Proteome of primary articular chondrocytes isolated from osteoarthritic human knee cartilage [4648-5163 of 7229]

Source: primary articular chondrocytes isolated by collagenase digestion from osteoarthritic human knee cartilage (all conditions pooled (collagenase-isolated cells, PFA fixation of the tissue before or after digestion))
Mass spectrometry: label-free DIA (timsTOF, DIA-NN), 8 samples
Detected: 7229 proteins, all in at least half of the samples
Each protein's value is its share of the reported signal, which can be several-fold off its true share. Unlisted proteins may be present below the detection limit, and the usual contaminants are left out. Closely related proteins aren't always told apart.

4648. SENP3  14 ppm
4649. PNPLA2  14 ppm
4650. RUFY3  14 ppm
4651. SLC30A5  14 ppm
4652. WDR59  14 ppm
4653. AMD1  14 ppm, seen in 6 of 8
4654. GNL3L  14 ppm
4655. PATL1  14 ppm
4656. KIAA0513  14 ppm
4657. TUBGCP4  14 ppm
4658. SBF2  14 ppm
4659. MAP3K4  14 ppm
4660. RNF20  14 ppm
4661. SLU7  14 ppm
4662. ATP8B2  14 ppm
4663. SRFBP1  14 ppm, seen in 7 of 8
4664. C2CD2  14 ppm
4665. TAF9  14 ppm
4666. ADD3  14 ppm
4667. SLC31A1  14 ppm
4668. KIDINS220  14 ppm
4669. NDUFS4  14 ppm
4670. RAMAC  14 ppm
4671. PDPK1  14 ppm
4672. ATP11C  14 ppm
4673. WDR70  14 ppm
4674. METTL3  14 ppm
4675. DTX3L  14 ppm
4676. GPN3  14 ppm
4677. HLTF  14 ppm
4678. STOML1  14 ppm
4679. TRAPPC2/TRAPPC2B  14 ppm
4680. LMO7  14 ppm
4681. ZNF143  14 ppm
4682. MIPEP  14 ppm
4683. SEC16B  14 ppm
4684. GNL2  14 ppm
4685. SLC16A10  14 ppm
4686. OCRL  14 ppm
4687. NKIRAS1  14 ppm
4688. MRPL1  14 ppm
4689. RAB4B  14 ppm
4690. MRPL48  14 ppm
4691. TMEM245  14 ppm
4692. DCAF6  14 ppm
4693. INTS7  14 ppm
4694. CASP6  14 ppm
4695. EHHADH  14 ppm
4696. CALCOCO1  14 ppm
4697. TIMM9  14 ppm
4698. TULP3  14 ppm
4699. KIAA1191  14 ppm
4700. DGLUCY  14 ppm
4701. DCAF1  14 ppm
4702. COX6A1  14 ppm
4703. MRPL22  14 ppm
4704. FHIP1A  14 ppm
4705. ARHGAP42  14 ppm
4706. ABHD13  14 ppm
4707. FRK  14 ppm, seen in 6 of 8
4708. AKAP1  14 ppm
4709. SFXN2  14 ppm
4710. TPRG1L  14 ppm
4711. GRK5  14 ppm
4712. NEK1  14 ppm
4713. LGMN  14 ppm
4714. ISY1  14 ppm
4715. GSK3B  14 ppm
4716. NINJ2  14 ppm
4717. SPRYD3  14 ppm
4718. MRPS27  14 ppm
4719. THNSL2  14 ppm
4720. MBD1  14 ppm
4721. YTHDC1  14 ppm
4722. PPP2R5B  14 ppm
4723. SCYL3  14 ppm
4724. LAMC1  14 ppm
4725. BRAP  14 ppm
4726. FHOD1  14 ppm
4727. PRTFDC1  14 ppm
4728. TAP1  14 ppm
4729. UBE2B  14 ppm
4730. NAV1  14 ppm
4731. PLSCR3  14 ppm
4732. TRRAP  14 ppm
4733. PPP1R2  14 ppm
4734. NDUFB3  14 ppm
4735. HEATR1  14 ppm
4736. TSPAN4  14 ppm
4737. HOMER3  14 ppm
4738. PEX11B  14 ppm
4739. KIF21A  14 ppm
4740. PCF11  14 ppm
4741. BLOC1S1  14 ppm
4742. ITGA2  14 ppm
4743. RFC5  14 ppm
4744. INTS2  14 ppm
4745. HLA-E  14 ppm
4746. MRPL10  14 ppm
4747. SMYD3  14 ppm
4748. BMI1  14 ppm
4749. BCS1L  14 ppm
4750. TIMM22  14 ppm
4751. OARD1  13 ppm
4752. IKBKG  13 ppm
4753. TRPT1  13 ppm
4754. PPP2R1B  13 ppm
4755. INTS9  13 ppm
4756. CLK1  13 ppm
4757. SCAF11  13 ppm
4758. CNNM3  13 ppm
4759. WBP4  13 ppm
4760. RYBP  13 ppm
4761. HSPA4L  13 ppm
4762. PARP9  13 ppm
4763. IL17D  13 ppm
4764. TAF7  13 ppm
4765. MRPL19  13 ppm
4766. STK11IP  13 ppm
4767. ZNF503  13 ppm
4768. UBP1  13 ppm
4769. GDAP2  13 ppm
4770. EXOSC8  13 ppm
4771. WDR19  13 ppm
4772. MRPL24  13 ppm
4773. TMEM41A  13 ppm
4774. C3orf38  13 ppm
4775. GPRC5B  13 ppm
4776. SYNRG  13 ppm
4777. BRD2  13 ppm
4778. GNA12  13 ppm
4779. CELF1  13 ppm
4780. SP3  13 ppm
4781. PCDHGC3  13 ppm
4782. PI4K2B  13 ppm
4783. SLC9A7  13 ppm, seen in 7 of 8
4784. MAP7  13 ppm
4785. SLC30A6  13 ppm
4786. GLIPR2  13 ppm
4787. KBTBD11  13 ppm
4788. MRPL23  13 ppm
4789. CTDSP1  13 ppm
4790. DES  13 ppm
4791. SMAD2  13 ppm
4792. DMXL1  13 ppm
4793. RNF126  13 ppm
4794. GTF3C1  13 ppm
4795. RHBDF1  13 ppm
4796. SCARB1  13 ppm
4797. NDUFS6  13 ppm
4798. NR2C2  13 ppm
4799. COL5A1  13 ppm
4800. EOGT  13 ppm
4801. SMOC1  13 ppm
4802. DENND2B  13 ppm
4803. FGFR1OP2  13 ppm
4804. BTAF1  13 ppm
4805. SNTA1  13 ppm, seen in 7 of 8
4806. ETV6  13 ppm
4807. RCL1  13 ppm
4808. COIL  13 ppm
4809. VLDLR  13 ppm, seen in 7 of 8
4810. ITPRID2  13 ppm
4811. MFAP2  13 ppm
4812. DCTPP1  13 ppm
4813. GTF3C2  13 ppm
4814. F9  13 ppm, seen in 7 of 8
4815. RALGAPB  13 ppm
4816. ST3GAL1  13 ppm
4817. DAG1  13 ppm
4818. MRPL16  13 ppm
4819. TMEM167B  13 ppm
4820. KCNQ5  13 ppm
4821. DCUN1D5  13 ppm
4822. CDK12  13 ppm
4823. ITPKC  13 ppm
4824. NSUN5  13 ppm
4825. CROCC  13 ppm
4826. TBRG4  13 ppm
4827. BYSL  13 ppm
4828. UCHL1  13 ppm
4829. PCM1  13 ppm
4830. RIN1  13 ppm
4831. POMGNT2  13 ppm
4832. RPIA  13 ppm
4833. PGAP1  13 ppm
4834. CYP7B1  13 ppm
4835. MRPS2  13 ppm
4836. ATRN  13 ppm
4837. NDUFA6  13 ppm
4838. GCA  13 ppm
4839. IFIT1  13 ppm
4840. MAST2  13 ppm
4841. THOC5  13 ppm
4842. FERRY3  13 ppm
4843. TRMT1  13 ppm
4844. AS3MT  13 ppm
4845. KIAA0040  13 ppm
4846. SCD  13 ppm, seen in 7 of 8
4847. B4GALT1  13 ppm
4848. LFNG  13 ppm
4849. ANKRD13A  13 ppm
4850. TRMT61A  13 ppm
4851. ACSF3  13 ppm
4852. DERPC  13 ppm
4853. MICAL3  13 ppm
4854. CRADD  13 ppm
4855. NOS2  13 ppm, seen in 4 of 8
4856. ZNF428  13 ppm
4857. SPEN  13 ppm
4858. PKIG  13 ppm
4859. CEP128  13 ppm
4860. SPTY2D1  13 ppm
4861. TTC19  13 ppm
4862. PRKCQ  13 ppm
4863. BMS1  13 ppm
4864. FHIP1B  13 ppm
4865. RBPJ  13 ppm
4866. PARVB  13 ppm
4867. DNER  13 ppm, seen in 6 of 8
4868. MDN1  13 ppm
4869. CCDC86  13 ppm
4870. SESN2  13 ppm, seen in 7 of 8
4871. ITGA6  13 ppm
4872. MRPS25  13 ppm
4873. PRRC2B  13 ppm
4874. ELP6  13 ppm
4875. NBEA  13 ppm
4876. DNTTIP2  13 ppm
4877. NTHL1  13 ppm
4878. CEP135  13 ppm
4879. ARSK  13 ppm
4880. GFAP  13 ppm
4881. WWOX  13 ppm
4882. ATP7A  13 ppm
4883. MTMR10  13 ppm
4884. PACS2  13 ppm
4885. PDE4DIP  13 ppm
4886. PPP4R2  13 ppm
4887. TMEM267  13 ppm
4888. MED15  13 ppm
4889. RTF2  13 ppm
4890. FSTL1  13 ppm
4891. DDX59  13 ppm
4892. LDLRAP1  13 ppm
4893. EHBP1  13 ppm
4894. AFTPH  13 ppm
4895. RASA3  13 ppm
4896. FBXW8  13 ppm
4897. LDLR  13 ppm, seen in 5 of 8
4898. HHIPL2  13 ppm
4899. ACOX3  13 ppm
4900. SMG8  13 ppm
4901. LAG3  13 ppm
4902. UTP18  12 ppm
4903. SMARCA4  12 ppm
4904. RCOR1  12 ppm
4905. CLDND1  12 ppm
4906. ATP5PF  12 ppm
4907. DHRS13  12 ppm
4908. BCL9L  12 ppm, seen in 6 of 8
4909. INTS1  12 ppm
4910. HAUS3  12 ppm
4911. NGDN  12 ppm
4912. HMGCR  12 ppm, seen in 4 of 8
4913. SZRD1  12 ppm
4914. AKR1C1  12 ppm, seen in 7 of 8
4915. DUSP14  12 ppm
4916. ALG3  12 ppm
4917. ARHGAP5  12 ppm
4918. RICTOR  12 ppm
4919. FBXO17  12 ppm
4920. YME1L1  12 ppm
4921. GFER  12 ppm
4922. HACL1  12 ppm
4923. CRISPLD1  12 ppm
4924. ADAM10  12 ppm
4925. KIF3B  12 ppm
4926. INTS4  12 ppm
4927. RARG  12 ppm
4928. NRP2  12 ppm
4929. VPS41  12 ppm
4930. SLC39A11  12 ppm
4931. ATXN1  12 ppm
4932. SACS  12 ppm
4933. TOPORS  12 ppm
4934. SAMD4B  12 ppm
4935. DDX51  12 ppm
4936. CMSS1  12 ppm
4937. CDC40  12 ppm
4938. HACD4  12 ppm
4939. RELL1  12 ppm
4940. CLIC2  12 ppm
4941. SLC37A4  12 ppm
4942. TAF1  12 ppm
4943. ALG8  12 ppm, seen in 7 of 8
4944. HCCS  12 ppm
4945. COL11A1  12 ppm
4946. MRPS16  12 ppm
4947. LMF1  12 ppm
4948. CEP120  12 ppm
4949. CES2  12 ppm
4950. MRPS23  12 ppm
4951. VHL  12 ppm
4952. MAGED1  12 ppm
4953. SIPA1L2  12 ppm
4954. CEP170  12 ppm
4955. DSG2  12 ppm
4956. ARID1A  12 ppm
4957. RBM45  12 ppm
4958. CASP7  12 ppm
4959. SUOX  12 ppm
4960. CLUAP1  12 ppm
4961. HDHD5  12 ppm
4962. FBXO4  12 ppm
4963. SLC4A2  12 ppm
4964. TRAPPC8  12 ppm
4965. ACTR6  12 ppm
4966. TTC27  12 ppm
4967. BIN3  12 ppm
4968. UBAC2  12 ppm
4969. PIP5K1A  12 ppm
4970. SIRPA  12 ppm
4971. ENTPD4  12 ppm
4972. MLLT1  12 ppm
4973. MED20  12 ppm
4974. SNX7  12 ppm
4975. PTS  12 ppm
4976. ATG5  12 ppm
4977. TIMM10B  12 ppm
4978. LTBP2  12 ppm
4979. ABHD4  12 ppm
4980. ZSCAN18  12 ppm
4981. GTF2E2  12 ppm
4982. THBS4  12 ppm
4983. ANKZF1  12 ppm
4984. SOBP  12 ppm
4985. NLE1  12 ppm
4986. CYP2U1  12 ppm
4987. SLC12A2  12 ppm
4988. MBD3  12 ppm
4989. TNK1  12 ppm
4990. ADCY2  12 ppm
4991. CENPC  12 ppm
4992. CCDC85A  12 ppm
4993. WDR33  12 ppm
4994. GPR180  12 ppm
4995. EMP3  12 ppm
4996. CCDC90B  12 ppm
4997. DHX8  12 ppm
4998. DHCR24  12 ppm, seen in 7 of 8
4999. TSPAN3  12 ppm
5000. VRK1  12 ppm
5001. CNOT4  12 ppm
5002. EPHB3  12 ppm
5003. RELCH  12 ppm
5004. SHTN1  12 ppm
5005. GTF2E1  12 ppm
5006. CCDC50  12 ppm
5007. TSEN34  12 ppm
5008. TNRC6B  12 ppm
5009. VPS37A  12 ppm
5010. PLXNA1  12 ppm
5011. TNFAIP8  12 ppm
5012. NSA2  12 ppm
5013. NSUN4  12 ppm, seen in 7 of 8
5014. KIAA1143  12 ppm
5015. PARD3  12 ppm
5016. GFM2  12 ppm
5017. CPE  12 ppm
5018. CTTNBP2  12 ppm
5019. UCKL1  12 ppm
5020. KALRN  12 ppm
5021. SERPINF1  12 ppm
5022. TRIM2  12 ppm
5023. LCMT1  12 ppm
5024. RIN2  12 ppm
5025. SLC52A2  12 ppm, seen in 6 of 8
5026. SPATA18  12 ppm
5027. FMN1  12 ppm
5028. ASCC1  12 ppm
5029. WAPL  12 ppm
5030. LARP4  12 ppm
5031. TTC17  12 ppm
5032. PPAN  12 ppm
5033. LAMA4  12 ppm
5034. UTP14A  12 ppm
5035. NACC1  12 ppm
5036. RLIG1  12 ppm
5037. CTIF  12 ppm
5038. EHMT2  12 ppm, seen in 6 of 8
5039. UBE2E2  12 ppm
5040. AARS2  12 ppm
5041. ST6GAL1  12 ppm
5042. KDM2A  12 ppm
5043. USP53  12 ppm
5044. CPT1A  12 ppm
5045. NOL10  12 ppm
5046. DLG3  12 ppm
5047. PPP1R11  12 ppm
5048. TRIM26  12 ppm
5049. PRKCI  12 ppm
5050. SMG5  12 ppm
5051. FBXL18  12 ppm
5052. DNAJC17  12 ppm
5053. TJAP1  12 ppm
5054. WDR7  12 ppm
5055. BOD1L1  12 ppm
5056. IFT25  12 ppm
5057. WWC3  12 ppm
5058. ZBTB4  12 ppm
5059. CTDNEP1  12 ppm, seen in 7 of 8
5060. THAP4  12 ppm
5061. DDX56  12 ppm
5062. DDHD2  12 ppm
5063. PRXL2B  12 ppm
5064. COMMD8  12 ppm
5065. OSTM1  12 ppm
5066. ARSL  11 ppm
5067. XXYLT1  11 ppm
5068. MRPS6  11 ppm
5069. MPO  11 ppm
5070. CDH1  11 ppm
5071. PHACTR4  11 ppm
5072. THBS3  11 ppm
5073. MRFAP1  11 ppm
5074. FLNC  11 ppm, seen in 5 of 8
5075. POLG  11 ppm
5076. STK10  11 ppm
5077. RAP2B  11 ppm
5078. PITPNM1  11 ppm
5079. EEF1AKMT1  11 ppm
5080. GCAT  11 ppm
5081. AXL  11 ppm
5082. MLH1  11 ppm
5083. POLR3C  11 ppm
5084. POP7  11 ppm
5085. CEP350  11 ppm
5086. WDR20  11 ppm
5087. NEDD4L  11 ppm
5088. CA2  11 ppm
5089. SPATS2  11 ppm
5090. MRPL44  11 ppm
5091. NAB2  11 ppm
5092. TBC1D1  11 ppm
5093. TGFBRAP1  11 ppm
5094. PRRX2  11 ppm
5095. SUPV3L1  11 ppm
5096. CEBPD  11 ppm
5097. SLC9B2  11 ppm
5098. DAGLB  11 ppm
5099. BCL6  11 ppm
5100. TIMMDC1  11 ppm
5101. EXOSC10  11 ppm
5102. MRPS18B  11 ppm
5103. UCK1  11 ppm
5104. PALM  11 ppm
5105. SPATA20  11 ppm
5106. CLCN3  11 ppm
5107. PRICKLE2  11 ppm
5108. RPS6KB2  11 ppm
5109. C1QC  11 ppm
5110. DPH5  11 ppm
5111. LYSMD2  11 ppm
5112. PNMA8B  11 ppm
5113. WASHC2C  11 ppm
5114. PRR3  11 ppm
5115. PLXNB1  11 ppm
5116. UBXN2B  11 ppm
5117. VIRMA  11 ppm
5118. TFIP11  11 ppm
5119. POC5  11 ppm
5120. WDR3  11 ppm
5121. ALG6  11 ppm, seen in 7 of 8
5122. NDEL1  11 ppm
5123. CHMP7  11 ppm
5124. RNASEH2C  11 ppm
5125. TIGAR  11 ppm
5126. CCNK  11 ppm
5127. GON7  11 ppm
5128. C8orf33  11 ppm
5129. RTN4IP1  11 ppm
5130. LRCH1  11 ppm
5131. ANPEP  11 ppm
5132. ACBD6  11 ppm
5133. UTP15  11 ppm
5134. PDE4D  11 ppm
5135. NDUFC2  11 ppm
5136. EIF1AD  11 ppm
5137. CCNT1  11 ppm
5138. APBA3  11 ppm
5139. RFC1  11 ppm
5140. UBA7  11 ppm
5141. PTGS2  11 ppm, seen in 6 of 8
5142. RARRES2  11 ppm
5143. RABL2B  11 ppm
5144. PHYH  11 ppm
5145. CHUK  11 ppm
5146. SLC25A42  11 ppm
5147. POMGNT1  11 ppm
5148. IFT88  11 ppm
5149. CLN8  11 ppm
5150. ELF2  11 ppm
5151. LYSMD3  11 ppm
5152. UBASH3A  11 ppm
5153. CDK17  11 ppm
5154. LENG8  11 ppm
5155. TTC4  11 ppm
5156. APBB1  11 ppm
5157. DOLK  11 ppm
5158. RDH10  11 ppm
5159. NKTR  11 ppm
5160. DNMBP  11 ppm
5161. SLC2A13  11 ppm
5162. NUDT15  11 ppm
5163. PIKFYVE  11 ppm